== I79_000174 – Disintegrin and metalloproteinase domain-containing protein 10, Cricetulus griseus [G3GRM2] ==

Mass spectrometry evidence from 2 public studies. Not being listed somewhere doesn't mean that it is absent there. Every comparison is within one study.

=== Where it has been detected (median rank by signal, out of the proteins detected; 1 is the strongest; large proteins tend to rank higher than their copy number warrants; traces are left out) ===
• CHO-K1GS cells: rank 1100 of 4700 (1 study)
• CHO-K1 cells: rank 2500 of 5000 (2 studies, 2500 to 2600)

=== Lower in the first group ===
• non-antibody-producing CHO-K1GS cells grown in shake-flask culture | stationary phase (168 h) vs exponential growth phase (96 h) | 1.6-fold (n=4)